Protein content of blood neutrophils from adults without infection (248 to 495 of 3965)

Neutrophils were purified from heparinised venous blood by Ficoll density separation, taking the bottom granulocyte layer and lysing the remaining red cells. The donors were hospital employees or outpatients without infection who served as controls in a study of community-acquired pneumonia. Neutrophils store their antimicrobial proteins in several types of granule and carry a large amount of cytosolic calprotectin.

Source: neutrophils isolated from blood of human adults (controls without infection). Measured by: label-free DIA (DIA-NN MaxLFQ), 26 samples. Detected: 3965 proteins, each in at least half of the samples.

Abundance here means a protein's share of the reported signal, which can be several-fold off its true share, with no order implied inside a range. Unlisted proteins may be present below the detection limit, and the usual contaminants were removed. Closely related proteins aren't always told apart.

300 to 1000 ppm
gene name	accession	name
ADSS2	P30520	Adenylosuccinate synthetase isozyme 2
AHCY	P23526	Adenosylhomocysteinase
ARF5	P84085	ADP-ribosylation factor 5
ARL8B	Q9NVJ2	ADP-ribosylation factor-like protein 8B
ATP6V1B1/ATP6V1B2	P15313	V-type proton ATPase subunit B, kidney isoform
CALR	P27797	Calreticulin
CAPN1	P07384	Calpain-1 catalytic subunit
CDC42	P60953	Cell division control protein 42 homolog
CLTC	Q00610	Clathrin heavy chain 1
CTSD	P07339	Cathepsin D
CYP4F3	Q08477	Cytochrome P450 4F3
CYRIB	Q9NUQ9	CYFIP-related Rac1 interactor B
DBNL	Q9UJU6	Drebrin-like protein
EHD1	Q9H4M9	EH domain-containing protein 1
FCAR	P24071	Immunoglobulin alpha Fc receptor
FCER1G	P30273	High affinity immunoglobulin epsilon receptor subunit gamma
FLOT1	O75955	Flotillin-1
GANAB	Q14697	Neutral alpha-glucosidase AB
GNG2	P59768	Guanine nucleotide-binding protein G(I)/G(S)/G(O) subunit gamma-2
H1-10	Q92522	Histone H1.10
HINT1	P49773	Adenosine 5'-monophosphoramidase HINT1
HNRNPC	P07910	Heterogeneous nuclear ribonucleoproteins C1/C2
LBR	Q14739	Delta(14)-sterol reductase LBR
LGALS1	P09382	Galectin-1
MGAM	O43451	Maltase-glucoamylase
NAGK	Q9UJ70	N-acetyl-D-glucosamine kinase
NAPRT	Q6XQN6	Nicotinate phosphoribosyltransferase
NPC2	P61916	NPC intracellular cholesterol transporter 2
NUP205	Q92621	Nuclear pore complex protein Nup205
OLFM4	Q6UX06	Olfactomedin-4
PARK7	Q99497	Parkinson disease protein 7
PCMT1	P22061	Protein-L-isoaspartate(D-aspartate) O-methyltransferase
PEBP1	P30086	Phosphatidylethanolamine-binding protein 1
PGM1	P36871	Phosphoglucomutase-1
PSMA1	P25786	Proteasome subunit alpha type-1
PYCARD	Q9ULZ3	Apoptosis-associated speck-like protein containing a CARD
RAB3D	O95716	Ras-related protein Rab-3D
RPLP2	P05387	Large ribosomal subunit protein P2
SRSF2	Q01130	Serine/arginine-rich splicing factor 2
STMN1	P16949	Stathmin
TCN1	P20061	Transcobalamin-1
UGP2	Q16851	UTP--glucose-1-phosphate uridylyltransferase
YWHAH	Q04917	14-3-3 protein eta

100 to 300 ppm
symbol	protein id	name
ACSL1	P33121	Long-chain-fatty-acid--CoA ligase 1
ACTBL2	Q562R1	Beta-actin-like protein 2
ACTG2/ACTA1	P63267	Actin, gamma-enteric smooth muscle
ALOX5	P09917	Polyunsaturated fatty acid 5-lipoxygenase
AMPD3	Q01432	AMP deaminase 3
ANP32B	Q92688	Acidic leucine-rich nuclear phosphoprotein 32 family member B
ANP32E	Q9BTT0	Acidic leucine-rich nuclear phosphoprotein 32 family member E
ANPEP	P15144	Aminopeptidase N
ANXA7	P20073	Annexin A7
APEH	P13798	Acylamino-acid-releasing enzyme
APEX1	P27695	DNA repair nuclease/redox regulator APEX1
APRT	P07741	Adenine phosphoribosyltransferase
ARAP1	Q96P48	Arf-GAP with Rho-GAP domain, ANK repeat and PH domain-containing protein 1
ARF3/ARF1	P61204	ADP-ribosylation factor 3
ARF4/ARF5	P18085	ADP-ribosylation factor 4
ARHGAP1	Q07960	Rho GTPase-activating protein 1
ARHGEF1	Q92888	Rho guanine nucleotide exchange factor 1
ARL8A/ARL8B	Q96BM9	ADP-ribosylation factor-like protein 8A
ASAH1	Q13510	Acid ceramidase
ATP2A3	Q93084	Sarcoplasmic/endoplasmic reticulum calcium ATPase 3
ATP5F1B	P06576	ATP synthase F(1) complex subunit beta, mitochondrial
ATP6V0D1	P61421	V-type proton ATPase subunit d 1
ATP6V1A	P38606	V-type proton ATPase catalytic subunit A
ATP6V1B2	P21281	V-type proton ATPase subunit B, brain isoform
BIN2	Q9UBW5	Bridging integrator 2
BLVRA	P53004	Biliverdin reductase A
BLVRB	P30043	Flavin reductase (NADPH)
CAB39	Q9Y376	Calcium-binding protein 39
CAD	P27708	Multifunctional protein CAD
CBX3	Q13185	Chromobox protein homolog 3
CCT3	P49368	T-complex protein 1 subunit gamma
CCT7	Q99832	T-complex protein 1 subunit eta
CD59	P13987	CD59 glycoprotein
CDV3	Q9UKY7	Protein CDV3 homolog
CEACAM1	P13688	Cell adhesion molecule CEACAM1
CFP	P27918	Properdin
CORO1C	Q9ULV4	Coronin-1C
COX4I1	P13073	Cytochrome c oxidase subunit 4 isoform 1, mitochondrial
COX5B	P10606	Cytochrome c oxidase subunit 5B, mitochondrial
CPNE1	Q99829	Copine-1
CPPED1	Q9BRF8	Serine/threonine-protein phosphatase CPPED1
CRISP3	P54108	Cysteine-rich secretory protein 3
CS	O75390	Citrate synthase, mitochondrial
CTSC	P53634	Dipeptidyl peptidase 1
CTSS	P25774	Cathepsin S
CTSZ	Q9UBR2	Cathepsin Z
DDOST	P39656	Dolichyl-diphosphooligosaccharide--protein glycosyltransferase 48 kDa subunit
DDT	P30046	D-dopachrome decarboxylase
DDX39A/DDX39B	O00148	ATP-dependent RNA helicase DDX39A
DHRS7	Q9Y394	Dehydrogenase/reductase SDR family member 7
DIAPH1	O60610	Protein diaphanous homolog 1
DLD	P09622	Dihydrolipoyl dehydrogenase, mitochondrial
DMTN	Q08495	Dematin
DYSF	O75923	Dysferlin
EEF1B2	P24534	Elongation factor 1-beta
EEF1D	P29692	Elongation factor 1-delta
EEF1G	P26641	Elongation factor 1-gamma
EIF5A	P63241	Eukaryotic translation initiation factor 5A-1
EPB41	P11171	Protein 4.1
EPB42	P16452	Protein 4.2
EZR	P15311	Ezrin
FABP5	Q01469	Fatty acid-binding protein 5
FGR	P09769	Tyrosine-protein kinase Fgr
FLOT2	Q14254	Flotillin-2
FMNL1	O95466	Formin-like protein 1
GLIPR2	Q9H4G4	Golgi-associated plant pathogenesis-related protein 1
GLOD4	Q9HC38	Glyoxalase domain-containing protein 4
GNAI3	P08754	Guanine nucleotide-binding protein G(i) subunit alpha-3
GNB1	P62873	Guanine nucleotide-binding protein G(I)/G(S)/G(T) subunit beta-1
GNB2	P62879	Guanine nucleotide-binding protein G(I)/G(S)/G(T) subunit beta-2
GNS	P15586	N-acetylglucosamine-6-sulfatase
GRK2	P25098	Beta-adrenergic receptor kinase 1
GRN	P28799	Progranulin
GTF2B	Q00403	Transcription initiation factor IIB
HBG1/HBG2	P69891	Hemoglobin subunit gamma-1
HCK	P08631	Tyrosine-protein kinase HCK
HDGF	P51858	Hepatoma-derived growth factor
HLA-A	P04439	HLA class I histocompatibility antigen, A alpha chain
HNRNPA1	P09651	Heterogeneous nuclear ribonucleoprotein A1
HNRNPA3	P51991	Heterogeneous nuclear ribonucleoprotein A3
HNRNPF	P52597	Heterogeneous nuclear ribonucleoprotein F
HNRNPL	P14866	Heterogeneous nuclear ribonucleoprotein L
HNRNPM	P52272	Heterogeneous nuclear ribonucleoprotein M
HP1BP3	Q5SSJ5	Heterochromatin protein 1-binding protein 3
HSP90AB1	P08238	Heat shock protein HSP 90-beta
HSPD1	P10809	60 kDa heat shock protein, mitochondrial
HSPE1	P61604	10 kDa heat shock protein, mitochondrial
IL16	Q14005	Pro-interleukin-16
IQGAP2	Q13576	Ras GTPase-activating-like protein IQGAP2
KPNB1	Q14974	Importin subunit beta-1
LAMP1	P11279	Lysosome-associated membrane glycoprotein 1
LAMTOR5	O43504	Ragulator complex protein LAMTOR5
LMAN2	Q12907	Vesicular integral-membrane protein VIP36
LMNB2	Q03252	Lamin-B2
LPCAT2	Q7L5N7	Lysophosphatidylcholine acyltransferase 2
LRG1	P02750	Leucine-rich alpha-2-glycoprotein
MAP2K1	Q02750	Dual specificity mitogen-activated protein kinase kinase 1
MAPRE1	Q15691	Microtubule-associated protein RP/EB family member 1
MDH2	P40926	Malate dehydrogenase, mitochondrial
MPP1	Q00013	55 kDa erythrocyte membrane protein
MTPN	P58546	Myotrophin
MVP	Q14764	Major vault protein
MYADM	Q96S97	Myeloid-associated differentiation marker
NAPA	P54920	Alpha-soluble NSF attachment protein
NCL	P19338	Nucleolin
NEDD8	Q15843	Ubiquitin-like protein NEDD8
NPM1	P06748	Nucleophosmin
NQO2	P16083	Ribosyldihydronicotinamide dehydrogenase [quinone]
NUTF2	P61970	Nuclear transport factor 2
OLR1	P78380	Oxidized low-density lipoprotein receptor 1
OXSR1	O95747	Serine/threonine-protein kinase OSR1
P0DOX5	P0DOX5	Immunoglobulin gamma-1 heavy chain
PAFAH1B1	P43034	Platelet-activating factor acetylhydrolase IB subunit beta
PAFAH1B2	P68402	Platelet-activating factor acetylhydrolase IB subunit alpha2
PAK2	Q13177	Serine/threonine-protein kinase PAK 2
PARVG	Q9HBI0	Gamma-parvin
PDCD6IP	Q8WUM4	Programmed cell death 6-interacting protein
PGM2	Q96G03	Phosphopentomutase
PLEC	Q15149	Plectin
PLIN3	O60664	Perilipin-3
PLS1	Q14651	Plastin-1
PPBP	P02775	Platelet basic protein
PPP2CA	P67775	Serine/threonine-protein phosphatase 2A catalytic subunit alpha isoform
PPP2R1A	P30153	Serine/threonine-protein phosphatase 2A 65 kDa regulatory subunit A alpha isoform
PRAM1	Q96QH2	PML-RARA-regulated adapter molecule 1
PRDX1	Q06830	Peroxiredoxin-1
PRDX3	P30048	Thioredoxin-dependent peroxide reductase, mitochondrial
PRPS2/PRPS1	P11908	Ribose-phosphate pyrophosphokinase 2
PSAP	P07602	Prosaposin
PSMA6	P60900	Proteasome subunit alpha type-6
PSMA7	O14818	Proteasome subunit alpha type-7
PSMB4	P28070	Proteasome subunit beta type-4
PTBP1	P26599	Polypyrimidine tract-binding protein 1
PTGES3	Q15185	Prostaglandin E synthase 3
PTPRJ	Q12913	Receptor-type tyrosine-protein phosphatase eta
PTX3	P26022	Pentraxin-related protein PTX3
RAB10	P61026	Ras-related protein Rab-10
RAB11B	Q15907	Ras-related protein Rab-11B
RAB1B	Q9H0U4	Ras-related protein Rab-1B
RAB5B	P61020	Ras-related protein Rab-5B
RAB5C	P51148	Ras-related protein Rab-5C
RAB8B	Q92930	Ras-related protein Rab-8B
RANBP1	P43487	Ran-specific GTPase-activating protein
RBM12	Q9NTZ6	RNA-binding protein 12
RBMX/RBMXL1	P38159	RNA-binding motif protein, X chromosome
RGS19	P49795	Regulator of G-protein signaling 19
RHOG	P84095	Rho-related GTP-binding protein RhoG
RNASET2	O00584	Ribonuclease T2
RNPEP	Q9H4A4	Aminopeptidase B
RP2	O75695	Protein XRP2
RPL12	P30050	Large ribosomal subunit protein uL11
RPL23A	P62750	Large ribosomal subunit protein uL23
RPL27A	P46776	Large ribosomal subunit protein uL15
RPL6	Q02878	Large ribosomal subunit protein eL6
RPL7A	P62424	Large ribosomal subunit protein eL8
RPS6	P62753	Small ribosomal subunit protein eS6
RTN3	O95197	Reticulon-3
RUVBL2	Q9Y230	RuvB-like 2
SAFB2	Q14151	Scaffold attachment factor B2
SCP2	P22307	Sterol carrier protein 2
SDCBP	O00560	Syntenin-1
SEPTIN7	Q16181	Septin-7
SERPINB10	P48595	Serpin B10
SET	Q01105	Protein SET
SFPQ	P23246	Splicing factor, proline- and glutamine-rich
SH3BGRL	O75368	Adapter SH3BGRL
SH3KBP1	Q96B97	SH3 domain-containing kinase-binding protein 1
SIRPA/SIRPB1	P78324	Tyrosine-protein phosphatase non-receptor type substrate 1
SKAP2	O75563	Src kinase-associated phosphoprotein 2
SLC25A5/SLC25A6	P05141	ADP/ATP translocase 2
SNX3	O60493	Sorting nexin-3
SOD1	P00441	Superoxide dismutase [Cu-Zn]
SOD2	P04179	Superoxide dismutase [Mn], mitochondrial
SPN	P16150	Leukosialin
SRSF1	Q07955	Serine/arginine-rich splicing factor 1
SRSF7	Q16629	Serine/arginine-rich splicing factor 7
ST13	P50502	Hsc70-interacting protein
STIP1	P31948	Stress-induced-phosphoprotein 1
STK10	O94804	Serine/threonine-protein kinase 10
STK4	Q13043	Serine/threonine-protein kinase 4
STX7	O15400	Syntaxin-7
SULT1A1	P50225	Sulfotransferase 1A1
SYPL1	Q16563	Synaptophysin-like protein 1
TBCA	O75347	Tubulin-specific chaperone A
TMEM30A	Q9NV96	Cell cycle control protein 50A
TMOD3	Q9NYL9	Tropomodulin-3
TSC22D4	Q9Y3Q8	TSC22 domain family protein 4
TSPO	P30536	Translocator protein
TSTD1	Q8NFU3	Thiosulfate:glutathione sulfurtransferase
TUBAL3/TUBA4A/TUBA1C/…	A6NHL2	Tubulin alpha chain-like 3
TUBB4B	P68371	Tubulin beta-4B chain
TWF2	Q6IBS0	Twinfilin-2
TXNDC17	Q9BRA2	Thioredoxin domain-containing protein 17
UBE2L3	P68036	Ubiquitin-conjugating enzyme E2 L3
UBE2N	P61088	Ubiquitin-conjugating enzyme E2 N
UBE2V1	Q13404	Ubiquitin-conjugating enzyme E2 variant 1
UNC13D	Q70J99	Protein unc-13 homolog D
UTRN	P46939	Utrophin
VTA1	Q9NP79	Vacuolar protein sorting-associated protein VTA1 homolog
WARS1	P23381	Tryptophan--tRNA ligase, cytoplasmic
WAS	P42768	Actin nucleation-promoting factor WAS
XRCC6	P12956	X-ray repair cross-complementing protein 6
YWHAE	P62258	14-3-3 protein epsilon
YWHAG	P61981	14-3-3 protein gamma
YWHAQ	P27348	14-3-3 protein theta